# PBANKA_0917500 (structural maintenance of chromosomes protein 1, putative), Plasmodium berghei

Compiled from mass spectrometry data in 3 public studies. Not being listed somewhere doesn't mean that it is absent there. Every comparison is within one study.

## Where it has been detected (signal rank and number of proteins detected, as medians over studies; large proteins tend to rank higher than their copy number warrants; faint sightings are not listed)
- schizonts  no. 480 of 1800 (1 study)
- zygotes  no. 630 of 1200 (1 study)

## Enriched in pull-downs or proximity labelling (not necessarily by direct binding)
- mCherry-PP1c pull-down vs wild-type control pull-down — anti-RFP pull-downs from Plasmodium berghei ANKA gametocytes — 4.9× (n=5)